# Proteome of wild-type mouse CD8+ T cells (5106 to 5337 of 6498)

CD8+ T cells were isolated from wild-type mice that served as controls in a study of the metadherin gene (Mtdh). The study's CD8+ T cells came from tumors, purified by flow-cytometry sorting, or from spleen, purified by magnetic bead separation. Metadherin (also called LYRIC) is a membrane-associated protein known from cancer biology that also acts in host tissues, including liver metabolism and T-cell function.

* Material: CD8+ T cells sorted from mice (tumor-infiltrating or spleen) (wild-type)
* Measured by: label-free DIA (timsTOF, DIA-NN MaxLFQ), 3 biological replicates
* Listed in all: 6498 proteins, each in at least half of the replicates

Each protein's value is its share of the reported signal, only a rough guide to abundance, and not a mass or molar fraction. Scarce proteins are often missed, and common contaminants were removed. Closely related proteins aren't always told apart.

5106. Endod1 Endonuclease domain-containing 1 protein; 14 ppm
5107. Dennd6a Protein DENND6A; 14 ppm
5108. Wrap73 WD repeat-containing protein WRAP73; 14 ppm
5109. Recql5 ATP-dependent DNA helicase Q5; 14 ppm
5110. Mgam2-ps Sucrase-isomaltase, intestinal; 14 ppm
5111. Itga6 Integrin alpha-6; 14 ppm
5112. Tsc2 Tuberin; 14 ppm
5113. Dcp1b mRNA-decapping enzyme 1B; 14 ppm
5114. Mterf3 Transcription termination factor 3, mitochondrial; 14 ppm
5115. Comt Catechol O-methyltransferase; 14 ppm
5116. Zfp36l2 mRNA decay activator protein ZFP36L2; 14 ppm
5117. Timm21 Mitochondrial import inner membrane translocase subunit Tim21; 14 ppm
5118. Tatdn1 Deoxyribonuclease TATDN1; 14 ppm
5119. Chuk Inhibitor of nuclear factor kappa-B kinase subunit alpha; 14 ppm
5120. Naa12 N-terminal amino-acid N(alpha)-acetyltransferase NatA; 14 ppm
5121. Uap1 UDP-N-acetylhexosamine pyrophosphorylase; 14 ppm
5122. Vps13b Intermembrane lipid transfer protein VPS13B; 14 ppm
5123. Gzmb Granzyme B(G,H); 14 ppm
5124. Lyst Lysosomal-trafficking regulator; 14 ppm
5125. Phaf1 Phagosome assembly factor 1; 14 ppm
5126. Lax1 Lymphocyte transmembrane adapter 1; 14 ppm
5127. Nudt8 Mitochondrial coenzyme A diphosphatase NUDT8; 14 ppm
5128. Cel Bile salt-activated lipase; 14 ppm
5129. Dock9 Dedicator of cytokinesis protein 9; 14 ppm
5130. Atp11c Phospholipid-transporting ATPase 11C; 14 ppm
5131. Haus7 HAUS augmin-like complex subunit 7; 14 ppm
5132. Hells Lymphocyte-specific helicase; 14 ppm
5133. Mtf2 Metal-response element-binding transcription factor 2; 14 ppm
5134. Taf1c TATA box-binding protein-associated factor RNA polymerase I subunit C; 14 ppm
5135. Trav16d-dv11 T cell receptor alpha variable 16D-DV11; 14 ppm
5136. Cntrob Centrobin; 14 ppm
5137. Art4 Ecto-ADP-ribosyltransferase 4; 14 ppm
5138. Mlst8 Target of rapamycin complex subunit LST8; 14 ppm
5139. Mettl9 Protein-L-histidine N-pros-methyltransferase; 14 ppm
5140. Ccdc162 Coiled-coil domain-containing protein 162; 14 ppm, detected in 2 of 3
5141. Rsrc1 Serine/Arginine-related protein 53; 14 ppm
5142. Dvl3 Segment polarity protein dishevelled homolog DVL-3; 14 ppm
5143. Med8 Mediator of RNA polymerase II transcription subunit 8; 14 ppm
5144. Hmgxb4 High mobility group protein 2-like 1; 14 ppm
5145. Gtpbp6 Putative GTP-binding protein 6; 14 ppm
5146. Polr3e DNA-directed RNA polymerase III subunit RPC5; 14 ppm
5147. Slc25a35 Solute carrier family 25 member 35; 14 ppm
5148. Gse1 Genetic suppressor element 1; 14 ppm
5149. Trim26 Tripartite motif-containing protein 26; 14 ppm
5150. Cabin1 Calcineurin-binding protein cabin-1; 14 ppm
5151. Gprin3 G protein-regulated inducer of neurite outgrowth 3; 14 ppm
5152. Ccdc91 Coiled-coil domain-containing protein 91; 14 ppm
5153. Ahsa2 Activator of 90 kDa heat shock protein ATPase homolog 2; 14 ppm
5154. Dag1 Dystroglycan 1; 14 ppm
5155. Drap1 Dr1-associated corepressor; 14 ppm
5156. Smg5 Nonsense-mediated mRNA decay factor SMG5; 14 ppm
5157. Fcsk L-fucose kinase; 14 ppm
5158. Pctp Phosphatidylcholine transfer protein; 14 ppm
5159. Clasp1 CLIP-associating protein 1; 14 ppm
5160. Rnpc3 RNA-binding region-containing protein 3; 14 ppm
5161. Map3k7 Mitogen-activated protein kinase kinase kinase 7; 14 ppm
5162. Phf20l1 PHD finger protein 20-like protein 1; 14 ppm
5163. Gadd45gip1 Large ribosomal subunit protein mL64; 14 ppm
5164. Nqo2 Ribosyldihydronicotinamide dehydrogenase [quinone]; 14 ppm
5165. Pikfyve 1-phosphatidylinositol 3-phosphate 5-kinase; 14 ppm
5166. Dcun1d2 DCN1-like protein 2; 14 ppm
5167. Mrps28 Small ribosomal subunit protein bS1m; 14 ppm
5168. Hgh1 Protein HGH1 homolog; 14 ppm
5169. Mphosph9 M-phase phosphoprotein 9; 14 ppm
5170. Micu2 Calcium uptake protein 2, mitochondrial; 14 ppm
5171. Lipt1 Lipoyl amidotransferase LIPT1, mitochondrial; 14 ppm
5172. Mtmr14 Phosphatidylinositol-3,5-bisphosphate 3-phosphatase MTMR14; 14 ppm
5173. Trappc14 Trafficking protein particle complex subunit 14; 14 ppm
5174. Epm2aip1 EPM2A-interacting protein 1; 14 ppm
5175. Znf511 Zinc finger protein 511; 14 ppm
5176. Zbtb11 Zinc finger and BTB domain-containing protein 11; 14 ppm
5177. Aar2 Protein AAR2 homolog; 14 ppm
5178. Mgat2 Alpha-1,6-mannosyl-glycoprotein 2-beta-N-acetylglucosaminyltransferase; 14 ppm
5179. Ssbp3 Single-stranded DNA-binding protein 3; 14 ppm
5180. Pmvk Phosphomevalonate kinase; 14 ppm
5181. Tango6 Transport and Golgi organization protein 6 homolog; 14 ppm
5182. Idnk Probable gluconokinase; 14 ppm
5183. Lrrfip2 Leucine-rich repeat flightless-interacting protein 2; 14 ppm
5184. Hycc2 Hyccin 2; 14 ppm
5185. Calcoco1 Calcium-binding and coiled-coil domain-containing protein 1; 14 ppm
5186. Hdac6 Protein deacetylase HDAC6; 14 ppm
5187. Chchd7 Coiled-coil-helix-coiled-coil-helix domain-containing protein 7; 14 ppm
5188. Ripk2 Receptor-interacting serine/threonine-protein kinase 2; 14 ppm
5189. Mtres1 Mitochondrial transcription rescue factor 1; 14 ppm
5190. Uhrf1 E3 ubiquitin-protein ligase UHRF1; 14 ppm
5191. Tank TRAF family member-associated NF-kappa-B activator; 14 ppm
5192. Antxr2 Anthrax toxin receptor 2; 14 ppm
5193. Etv3 ETS translocation variant 3; 14 ppm
5194. Slc35b2 Adenosine 3'-phospho 5'-phosphosulfate transporter 1; 14 ppm
5195. Lman2l VIP36-like protein; 14 ppm
5196. Prorsd1 Prolyl-tRNA synthetase associated domain-containing protein 1; 14 ppm
5197. Cog8 Conserved oligomeric Golgi complex subunit 8; 14 ppm
5198. Ube2g2 Ubiquitin-conjugating enzyme E2 G2; 14 ppm
5199. Kdm2b Lysine-specific demethylase 2B; 14 ppm
5200. Gpam Glycerol-3-phosphate acyltransferase 1, mitochondrial; 14 ppm
5201. Thnsl1 Threonine synthase-like 1; 14 ppm
5202. Fbxo11 F-box only protein 11; 14 ppm
5203. Atr Serine/threonine-protein kinase ATR; 14 ppm
5204. Mettl27 Methyltransferase like 27; 14 ppm
5205. Fchsd1 F-BAR and double SH3 domains protein 1; 14 ppm
5206. Stard7 StAR-related lipid transfer protein 7, mitochondrial; 14 ppm
5207. Hmgcs1 Hydroxymethylglutaryl-CoA synthase, cytoplasmic; 14 ppm
5208. Borcs5 BLOC-1-related complex subunit 5; 14 ppm
5209. Yif1a Protein YIF1A; 14 ppm
5210. Anks1a Ankyrin repeat and SAM domain-containing protein 1A; 14 ppm
5211. Cradd Death domain-containing protein CRADD; 14 ppm
5212. Mga MAX gene-associated protein; 14 ppm
5213. Nmnat3 Nicotinamide/nicotinic acid mononucleotide adenylyltransferase 3; 14 ppm
5214. Mroh1 Maestro heat-like repeat-containing protein family member 1; 14 ppm
5215. Agpat5 1-acyl-sn-glycerol-3-phosphate acyltransferase epsilon; 14 ppm
5216. Znf771 Zinc finger protein 771; 14 ppm
5217. Kctd18 Potassium channel tetramerisation domain containing 18; 14 ppm
5218. Znf451 E3 SUMO-protein ligase ZNF451; 14 ppm
5219. Nsun6 tRNA (cytosine(72)-C(5))-methyltransferase NSUN6; 14 ppm
5220. Glrx Glutaredoxin-1; 13 ppm, detected in 2 of 3
5221. Rp2 Protein XRP2; 13 ppm
5222. Paxx Protein PAXX; 13 ppm
5223. Gpat4 Glycerol-3-phosphate acyltransferase 4; 13 ppm
5224. Pdcd7 Programmed cell death protein 7; 13 ppm
5225. Cryz Quinone oxidoreductase; 13 ppm
5226. Cfap418 Cilia- and flagella-associated protein 418; 13 ppm
5227. Nlk Serine/threonine-protein kinase NLK; 13 ppm
5228. Tmem33 Transmembrane protein 33; 13 ppm
5229. Ap4e1 AP-4 complex subunit epsilon-1; 13 ppm
5230. Gata3 Trans-acting T-cell-specific transcription factor GATA-3; 13 ppm
5231. Nabp1 SOSS complex subunit B2; 13 ppm
5232. Tmem35b Transmembrane protein 35B; 13 ppm
5233. Stam Signal transducing adapter molecule 1; 13 ppm
5234. Orai1 Calcium release-activated calcium channel protein 1; 13 ppm
5235. Nck2 Cytoplasmic protein NCK2; 13 ppm
5236. Arxes1/Arxes2 Adipocyte-related X-chromosome expressed sequence 1; 13 ppm
5237. Kat5 Histone acetyltransferase KAT5; 13 ppm
5238. Mto1 5-taurinomethyluridine-[tRNA] synthase subunit MTO1, mitochondrial; 13 ppm
5239. Klhl9 Kelch-like protein 9; 13 ppm
5240. Atp6v1f V-type proton ATPase subunit F; 13 ppm
5241. Anxa4 Annexin A4; 13 ppm
5242. Ndrg2 Protein NDRG2; 13 ppm
5243. Gsdma2 Gasdermin-A2; 13 ppm
5244. Mtrf1l Peptide chain release factor 1-like, mitochondrial; 13 ppm
5245. Sla Src-like-adapter; 13 ppm
5246. Fbxo42 F-box only protein 42; 13 ppm
5247. Tspan14 Tetraspanin-14; 13 ppm
5248. Dtx2 Probable E3 ubiquitin-protein ligase DTX2; 13 ppm
5249. Gpr89 Golgi pH regulator; 13 ppm
5250. Cyth2 Cytohesin-2; 13 ppm
5251. Acsf3 Malonate--CoA ligase ACSF3, mitochondrial; 13 ppm
5252. Lrrc41 Leucine-rich repeat-containing protein 41; 13 ppm
5253. Wdr24 GATOR2 complex protein WDR24; 13 ppm
5254. Map2k5 Dual specificity mitogen-activated protein kinase kinase 5; 13 ppm
5255. Nagk N-acetyl-D-glucosamine kinase; 13 ppm
5256. Gba1 Lysosomal acid glucosylceramidase; 13 ppm
5257. Rb1cc1 RB1-inducible coiled-coil protein 1; 13 ppm
5258. Erg28 Ergosterol biosynthetic protein 28 homolog; 13 ppm, detected in 2 of 3
5259. Drosha Ribonuclease 3; 13 ppm
5260. Rabl3 Rab-like protein 3; 13 ppm
5261. Tmem175 Endosomal/lysosomal proton channel TMEM175; 13 ppm
5262. Lipe Hormone-sensitive lipase; 13 ppm
5263. Mlxip MLX-interacting protein; 13 ppm
5264. Ccdc71l Coiled-coil domain containing 71 like; 13 ppm
5265. Odf2 Outer dense fiber protein 2; 13 ppm
5266. Erlec1 Endoplasmic reticulum lectin 1; 13 ppm
5267. Nfat5 Nuclear factor of activated T-cells 5; 13 ppm
5268. Mfn1 Mitofusin-1; 13 ppm
5269. Ddx28 Probable ATP-dependent RNA helicase DDX28; 13 ppm
5270. Fbxl18 F-box and leucine-rich repeat protein 18; 13 ppm
5271. Dnajc16 DnaJ homolog subfamily C member 16; 13 ppm
5272. Atg101 Autophagy-related protein 101; 13 ppm
5273. Ormdl2 ORM1-like protein 2; 13 ppm
5274. Sesn3 Sestrin-3; 13 ppm
5275. Ssh2 Protein phosphatase Slingshot homolog 2; 13 ppm
5276. Maea E3 ubiquitin-protein transferase MAEA; 13 ppm
5277. Irf1 Interferon regulatory factor 1; 13 ppm
5278. Znf655 Zinc finger protein 655; 13 ppm
5279. Nsd2 Histone-lysine N-methyltransferase NSD2; 13 ppm
5280. Atp2b4 Plasma membrane calcium-transporting ATPase 4; 13 ppm
5281. Rap1gap2 Rap1 GTPase-activating protein 2; 13 ppm
5282. Cnot4 CCR4-NOT transcription complex subunit 4; 13 ppm
5283. Rinl Ras and Rab interactor-like protein; 13 ppm
5284. Isca1 Iron-sulfur cluster assembly 1 homolog, mitochondrial; 13 ppm
5285. Rtp4 Receptor-transporting protein 4; 13 ppm
5286. Stambp STAM-binding protein; 13 ppm
5287. Nprl3 GATOR1 complex protein NPRL3; 13 ppm
5288. Nudt18 8-oxo-dGDP phosphatase NUDT18; 13 ppm
5289. Bckdhb 2-oxoisovalerate dehydrogenase subunit beta, mitochondrial; 13 ppm
5290. Commd7 COMM domain-containing protein 7; 13 ppm
5291. Cox16 Cytochrome c oxidase assembly protein COX16 homolog, mitochondrial; 13 ppm
5292. Col1a1 Collagen alpha-1(I) chain; 13 ppm, detected in 2 of 3
5293. Gla Alpha-galactosidase A; 13 ppm
5294. Dtnbp1 Dysbindin; 13 ppm
5295. Cib1 Calcium and integrin-binding protein 1; 13 ppm
5296. Anapc10 Anaphase-promoting complex subunit 10; 13 ppm
5297. Gpatch1 G patch domain-containing protein 1; 13 ppm
5298. Med30 Mediator of RNA polymerase II transcription subunit 30; 13 ppm
5299. Lysmd3 LysM and putative peptidoglycan-binding domain-containing protein 3; 13 ppm
5300. Q9CRW3 UPF0538 protein C2orf76 homolog; 13 ppm
5301. Timeless Protein timeless homolog; 13 ppm
5302. Hvcn1 Voltage-gated hydrogen channel 1; 13 ppm
5303. Fdx2 Ferredoxin-2, mitochondrial; 13 ppm
5304. Znf865 Zinc finger protein 865; 13 ppm
5305. Fdx1 Adrenodoxin, mitochondrial; 13 ppm
5306. Fga Fibrinogen alpha chain; 13 ppm
5307. Fam241a Uncharacterized protein FAM241A; 13 ppm
5308. Txlng Gamma-taxilin; 13 ppm
5309. Capn7 Calpain-7; 13 ppm
5310. Mettl17 Ribosome assembly protein METTL17, mitochondrial; 13 ppm
5311. Xpa DNA repair protein complementing XP-A cells homolog; 13 ppm
5312. Ppp6r2 Serine/threonine-protein phosphatase 6 regulatory subunit 2; 13 ppm
5313. Chchd6 MICOS complex subunit Mic25; 13 ppm
5314. H2-Q8 H-2 class I histocompatibility antigen, Q8 alpha chain; 13 ppm
5315. Baiap2 BAR/IMD domain-containing adapter protein 2; 13 ppm
5316. Usp12 Ubiquitin carboxyl-terminal hydrolase 12; 13 ppm
5317. Pik3r5 Phosphoinositide 3-kinase regulatory subunit 5; 13 ppm
5318. Mmgt1 ER membrane protein complex subunit 5; 13 ppm
5319. Use1 Vesicle transport protein USE1; 13 ppm
5320. S100pbp S100P-binding protein; 13 ppm
5321. Ptcd1 Pentatricopeptide repeat-containing protein 1, mitochondrial; 13 ppm
5322. Top3a DNA topoisomerase 3-alpha; 13 ppm
5323. Zfp871 Zinc finger protein 871; 12 ppm
5324. Clpb Mitochondrial disaggregase; 12 ppm
5325. Rint1 RAD50-interacting protein 1; 12 ppm
5326. Thtpa Thiamine-triphosphatase; 12 ppm
5327. Coq6 Ubiquinone biosynthesis monooxygenase COQ6, mitochondrial; 12 ppm
5328. B3gat3 Galactosylgalactosylxylosylprotein 3-beta-glucuronosyltransferase 3; 12 ppm
5329. Katnb1 Katanin p80 WD40 repeat-containing subunit B1; 12 ppm
5330. Ggact Gamma-glutamylaminecyclotransferase; 12 ppm
5331. Nt5dc3 5'-nucleotidase domain-containing protein 3; 12 ppm
5332. Traf5 TNF receptor-associated factor 5; 12 ppm
5333. Oxa1l Mitochondrial inner membrane protein OXA1L; 12 ppm
5334. Tcf25 Ribosome quality control complex subunit TCF25; 12 ppm
5335. Ercc1 DNA excision repair protein ERCC-1; 12 ppm
5336. Rapgef4 Rap guanine nucleotide exchange factor 4; 12 ppm
5337. Wdr81 WD repeat-containing protein 81; 12 ppm